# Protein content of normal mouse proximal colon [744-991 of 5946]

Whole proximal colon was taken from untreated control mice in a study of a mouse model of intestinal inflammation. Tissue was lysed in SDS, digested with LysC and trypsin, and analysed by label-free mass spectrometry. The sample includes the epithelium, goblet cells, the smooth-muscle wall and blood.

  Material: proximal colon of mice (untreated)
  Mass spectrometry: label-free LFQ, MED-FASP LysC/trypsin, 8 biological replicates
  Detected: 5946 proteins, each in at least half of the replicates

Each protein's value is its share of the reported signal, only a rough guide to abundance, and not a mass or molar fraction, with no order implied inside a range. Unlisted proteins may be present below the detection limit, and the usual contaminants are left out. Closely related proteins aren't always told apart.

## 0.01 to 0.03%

| gene | name |
| --- | --- |
| Abat | 4-aminobutyrate aminotransferase, mitochondrial |
| Abce1 | ATP-binding cassette sub-family E member 1 |
| Acad11 | Acyl-CoA dehydrogenase family member 11 |
| Acad9 | Complex I assembly factor ACAD9, mitochondrial |
| Acbd3 | Golgi resident protein GCP60 |
| Acsl3 | Fatty acid CoA ligase Acsl3 |
| Acsm3 | Acyl-coenzyme A synthetase ACSM3, mitochondrial |
| Actr1a | Alpha-centractin |
| Acy1 | Aminoacylase-1 |
| Afg3l2 | Mitochondrial inner membrane m-AAA protease component AFG3L2 |
| Akr1b8 | Aldose reductase-related protein 2 |
| Akr7a2 | Aflatoxin B1 aldehyde reductase member 2 |
| Alad | Delta-aminolevulinic acid dehydratase |
| Aldh16a1 | Aldehyde dehydrogenase family 16 member A1 |
| Aldh9a1 | 4-trimethylaminobutyraldehyde dehydrogenase |
| Anxa7 | Annexin A7 |
| Ap2m1 | AP-2 complex subunit mu |
| Apaf1 | Apoptotic protease-activating factor 1 |
| Aprt | Adenine phosphoribosyltransferase |
| Arl1 | ADP-ribosylation factor-like protein 1 |
| Arpc3 | Actin-related protein 2/3 complex subunit 3 |
| Arpc5 | Actin-related protein 2/3 complex subunit 5 |
| Atl3 | Atlastin-3 |
| Atp5f1e | ATP synthase F(1) complex subunit epsilon, mitochondrial |
| B4galnt1 | Beta-1,4 N-acetylgalactosaminyltransferase 1 |
| Btf3 | Transcription factor BTF3 |
| C1galt1 | Glycoprotein-N-acetylgalactosamine 3-beta-galactosyltransferase 1 |
| Calu | Calumenin |
| Capza2 | F-actin-capping protein subunit alpha-2 |
| Capzb | F-actin-capping protein subunit beta |
| Casp1 | Caspase-1 |
| Cav1 | Caveolin-1 |
| Cavin3 | Caveolae-associated protein 3 |
| Cd2ap | CD2-associated protein |
| Cdc42 | Cell division control protein 42 homolog |
| Ceacam1 | Cell adhesion molecule CEACAM1 |
| Cenpv | Centromere protein V |
| Cgn | Cingulin |
| Chchd2 | Coiled-coil-helix-coiled-coil-helix domain-containing protein 2 |
| Chchd3 | MICOS complex subunit Mic19 |
| Chd4 | Chromodomain-helicase-DNA-binding protein 4 |
| Chgb | Secretogranin-1 |
| Cisd1 | CDGSH iron-sulfur domain-containing protein 1 |
| Cnbp | CCHC-type zinc finger nucleic acid binding protein |
| Col6a4 | Collagen alpha-4(VI) chain |
| Coro1a | Coronin-1A |
| Cox6a1 | Cytochrome c oxidase subunit 6A1, mitochondrial |
| Crk | Adapter molecule crk |
| Ctbp2 | C-terminal-binding protein 2 |
| Cth | Cystathionine gamma-lyase |
| Ctsa | Lysosomal protective protein |
| Cyb5a | Cytochrome b5 |
| Cyb5b | Cytochrome b5 type B |
| Cyfip1 | Cytoplasmic FMR1-interacting protein 1 |
| Dad1 | Dolichyl-diphosphooligosaccharide--protein glycosyltransferase subunit DAD1 |
| Dbi | Acyl-CoA-binding protein |
| Dctn2 | Dynactin subunit 2 |
| Ddx21 | Nucleolar RNA helicase 2 |
| Ddx6 | Probable ATP-dependent RNA helicase DDX6 |
| Decr1 | 2,4-dienoyl-CoA reductase [(3E)-enoyl-CoA-producing], mitochondrial |
| Dhx15 | ATP-dependent RNA helicase DHX15 |
| Dmbt1 | Scavenger receptor cysteine-rich domain-containing protein DMBT1 |
| Dnaja2 | DnaJ homolog subfamily A member 2 |
| Dpep1 | Dipeptidase 1 |
| Dsg2 | Desmoglein-2 |
| Eftud2 | 116 kDa U5 small nuclear ribonucleoprotein component |
| Ehd1 | EH domain-containing protein 1 |
| Ehd4 | EH domain-containing protein 4 |
| Eif2s1 | Eukaryotic translation initiation factor 2 subunit 1 |
| Eif3l | Eukaryotic translation initiation factor 3 subunit L |
| Epb41l2 | Band 4.1-like protein 2 |
| Epb41l3 | Band 4.1-like protein 3 |
| Erap1 | Endoplasmic reticulum aminopeptidase 1 |
| Erlin2 | Erlin-2 |
| Ermp1 | Endoplasmic reticulum metallopeptidase 1 |
| Esrp1 | Epithelial splicing regulatory protein 1 |
| Etf1 | Eukaryotic peptide chain release factor subunit 1 |
| Etfdh | Electron transfer flavoprotein-ubiquinone oxidoreductase, mitochondrial |
| Fabp2 | Fatty acid-binding protein, intestinal |
| Fabp4 | Fatty acid-binding protein, adipocyte |
| Faf2 | FAS-associated factor 2 |
| Fam3b | Protein FAM3B |
| Fam98c | Family with sequence similarity 98, member C |
| Fcsk | L-fucose kinase |
| Fdps | Farnesyl pyrophosphate synthase |
| Fut2 | Galactoside alpha-(1,2)-fucosyltransferase 2 |
| G3bp1 | Ras GTPase-activating protein-binding protein 1 |
| Galnt4 | Polypeptide N-acetylgalactosaminyltransferase 4 |
| Gart | Trifunctional purine biosynthetic protein adenosine-3 |
| Gcc2 | GRIP and coiled-coil domain-containing protein 2 |
| Gcdh | Glutaryl-CoA dehydrogenase, mitochondrial |
| Gfus | GDP-L-fucose synthase |
| Glg1 | Golgi apparatus protein 1 |
| Glo1 | Lactoylglutathione lyase |
| Gpt | Alanine aminotransferase 1 |
| Gpx1 | Glutathione peroxidase 1 |
| Gstt1 | Glutathione S-transferase theta-1 |
| Gstt3 | Glutathione S-transferase theta-3 |
| Hdgf | Hepatoma-derived growth factor |
| Hmgcl | Hydroxymethylglutaryl-CoA lyase, mitochondrial |
| Hp1bp3 | Heterochromatin protein 1-binding protein 3 |
| Hsd17b11 | Estradiol 17-beta-dehydrogenase 11 |
| Hspb1 | Heat shock protein beta-1 |
| Hsph1 | Heat shock protein 105 kDa |
| Idh3g | Isocitrate dehydrogenase [NAD] subunit gamma 1, mitochondrial |
| Impa1 | Inositol monophosphatase 1 |
| Ipo5 | Importin-5 |
| Isyna1 | Inositol-3-phosphate synthase 1 |
| Itga6 | Integrin alpha-6 |
| Itpr3 | Inositol 1,4,5-trisphosphate-gated calcium channel ITPR3 |
| Ivd | Isovaleryl-CoA dehydrogenase, mitochondrial |
| Kars1 | Lysine--tRNA ligase |
| Khdrbs1 | KH domain-containing, RNA-binding, signal transduction-associated protein 1 |
| Khsrp | Far upstream element-binding protein 2 |
| Kif13b | Kinesin-like protein |
| Lamb1 | Laminin subunit beta-1 |
| Lamb2 | Laminin subunit beta-2 |
| Lap3 | Cytosol aminopeptidase |
| Lars1 | Leucine--tRNA ligase, cytoplasmic |
| Lgals1 | Galectin-1 |
| Llgl2 | LLGL scribble cell polarity complex component 2 |
| Lman1 | Protein ERGIC-53 |
| Lman2 | Vesicular integral-membrane protein VIP36 |
| Lmnb2 | Lamin-B2 |
| Lpp | Lipoma-preferred partner homolog |
| Lrp1 | Prolow-density lipoprotein receptor-related protein 1 |
| Lrrc47 | Leucine-rich repeat-containing protein 47 |
| Map2k1 | Dual specificity mitogen-activated protein kinase kinase 1 |
| Map4 | Microtubule-associated protein 4 |
| Mapre1 | Microtubule-associated protein RP/EB family member 1 |
| Marcks | Myristoylated alanine-rich C-kinase substrate |
| Mat2a | S-adenosylmethionine synthase isoform type-2 |
| Mcm7 | DNA replication licensing factor MCM7 |
| Mif | Macrophage migration inhibitory factor |
| Mlec | Malectin |
| Mri1 | Methylthioribose-1-phosphate isomerase |
| Mtx2 | Metaxin-2 |
| Nanp | N-acylneuraminate-9-phosphatase |
| Naprt | Nicotinate phosphoribosyltransferase |
| Nckap1 | Nck-associated protein 1 |
| Ncstn | Nicastrin |
| Ndrg1 | Protein NDRG1 |
| Ndufa2 | NADH dehydrogenase [ubiquinone] 1 alpha subcomplex subunit 2 |
| Ndufa8 | NADH dehydrogenase [ubiquinone] 1 alpha subcomplex subunit 8 |
| Ndufb10 | NADH dehydrogenase [ubiquinone] 1 beta subcomplex subunit 10 |
| Ndufb4 | NADH dehydrogenase [ubiquinone] 1 beta subcomplex subunit 4 |
| Ndufs8 | NADH dehydrogenase [ubiquinone] iron-sulfur protein 8, mitochondrial |
| Nherf1 | Na(+)/H(+) exchange regulatory cofactor NHE-RF1 |
| Nid1 | Nidogen-1 |
| Nipsnap1 | Protein NipSnap homolog 1 |
| Nomo1 | BOS complex subunit NOMO1 |
| Nop56 | Nucleolar protein 56 |
| Nop58 | Nucleolar protein 58 |
| Nsf | Vesicle-fusing ATPase |
| Nt5c | 5'(3')-deoxyribonucleotidase, cytosolic type |
| Ociad2 | OCIA domain-containing protein 2 |
| Ola1 | Obg-like ATPase 1 |
| Oplah | 5-oxoprolinase |
| Parva | Alpha-parvin |
| Pc | Pyruvate carboxylase, mitochondrial |
| Pcbp2 | Poly(rC) binding protein 2 |
| Pccb | Propionyl-CoA carboxylase beta chain, mitochondrial |
| Pkp2 | Plakophilin-2 |
| Pkp3 | Plakophilin-3 |
| Ppa2 | Inorganic pyrophosphatase 2, mitochondrial |
| Ppp2cb | Serine/threonine-protein phosphatase 2A catalytic subunit beta isoform |
| Prep | Prolyl endopeptidase |
| Prkar2a | cAMP-dependent protein kinase type II-alpha regulatory subunit |
| Prpf19 | Pre-mRNA-processing factor 19 |
| Prrc1 | Protein PRRC1 |
| Psma2 | Proteasome subunit alpha type-2 |
| Psma4 | Proteasome subunit alpha type-4 |
| Psma5 | Proteasome subunit alpha type-5 |
| Psmb1 | Proteasome subunit beta type-1 |
| Psmb3 | Proteasome subunit beta type-3 |
| Psmb5 | Proteasome subunit beta type-5 |
| Psmc2 | 26S proteasome regulatory subunit 7 |
| Psmc3 | 26S proteasome regulatory subunit 6A |
| Psmc4 | 26S proteasome regulatory subunit 6B |
| Psmd11 | 26S proteasome non-ATPase regulatory subunit 11 |
| Psmd13 | 26S proteasome non-ATPase regulatory subunit 13 |
| Ptbp3 | Polypyrimidine tract-binding protein 3 |
| Ptgr3 | Prostaglandin reductase-3 |
| Ptma | Prothymosin alpha |
| Purb | Transcriptional regulator protein Pur-beta |
| Qdpr | Dihydropteridine reductase |
| Rab10 | Ras-related protein Rab-10 |
| Rab7a | Ras-related protein Rab-7a |
| Rabac1 | Prenylated Rab acceptor protein 1 |
| Rac1/Rac3 | Ras-related C3 botulinum toxin substrate 1 |
| Raly | RNA-binding protein Raly |
| Rap1b | Ras-related protein Rap-1b |
| Rbm3 | RNA-binding protein 3 |
| Reep5 | Receptor expression-enhancing protein 5 |
| Rpl22 | Large ribosomal subunit protein eL22 |
| Rpl29 | Large ribosomal subunit protein eL29 |
| Rpl36 | Large ribosomal subunit protein eL36 |
| Rps19 | Small ribosomal subunit protein eS19 |
| Rps23 | Small ribosomal subunit protein uS12 |
| Rps24 | Small ribosomal subunit protein eS24 |
| Rtn4 | Reticulon-4 |
| Samhd1 | Deoxynucleoside triphosphate triphosphohydrolase SAMHD1 |
| Scamp2 | Secretory carrier-associated membrane protein 2 |
| Scfd1 | Sec1 family domain-containing protein 1 |
| Scp2 | Sterol carrier protein 2 |
| Sdhc | Succinate dehydrogenase cytochrome b560 subunit, mitochondrial |
| Sec24c | SEC24 homolog C, COPII coat complex component |
| Septin2 | Septin-2 |
| Septin7 | Septin-7 |
| Serpinb5 | Serpin B5 |
| Serpinc1 | Antithrombin-III |
| Sfxn1 | Sideroflexin-1 |
| Shmt1 | Serine hydroxymethyltransferase, cytosolic |
| Slc25a20 | Mitochondrial carnitine/acylcarnitine carrier protein |
| Sord | Sorbitol dehydrogenase |
| Srrt | Serrate RNA effector molecule homolog |
| Srsf6 | Serine/arginine-rich splicing factor 6 |
| Srsf7 | Serine/arginine-rich splicing factor 7 |
| Ssr1 | Translocon-associated protein subunit alpha |
| St13 | Hsc70-interacting protein |
| Stard10 | START domain-containing protein 10 |
| Sult1c2 | Sulfotransferase 1C2 |
| Syncrip | Heterogeneous nuclear ribonucleoprotein Q |
| Synm | Synemin |
| Tecr | Very-long-chain enoyl-CoA reductase |
| Tep1 | Telomerase protein component 1 |
| Tm9sf1 | Transmembrane 9 superfamily member 1 |
| Tmed2 | Transmembrane emp24 domain-containing protein 2 |
| Tns1 | Tensin-1 |
| Tpp2 | Tripeptidyl-peptidase 2 |
| Tppp3 | Tubulin polymerization-promoting protein family member 3 |
| Tpr | Nucleoprotein TPR |
| Tpt1 | Translationally-controlled tumor protein |
| Tsn | Translin |
| Tstd1 | Thiosulfate sulfurtransferase (rhodanese)-like domain containing 1 |
| Ttc38 | Tetratricopeptide repeat protein 38 |
| Twf1 | Twinfilin-1 |
| U2af2 | Splicing factor U2AF 65 kDa subunit |
| Ube2d3 | Ubiquitin-conjugating enzyme E2 D3 |
| Ube2l3 | Ubiquitin-conjugating enzyme E2 L3 |
| Ugt1a1 | UDP-glucuronosyltransferase 1A1 |
| Ugt1a6 | UDP-glucuronosyltransferase 1A6 |
| Upf1 | Regulator of nonsense transcripts 1 |
| Usp5 | Ubiquitin carboxyl-terminal hydrolase 5 |
| Usp9x | Ubiquitin carboxyl-terminal hydrolase 9X |
| Vwa5a | von Willebrand factor A domain-containing protein 5A |
| Xpo1 | Exportin-1 |
| Yars1 | Tyrosine--tRNA ligase, cytoplasmic |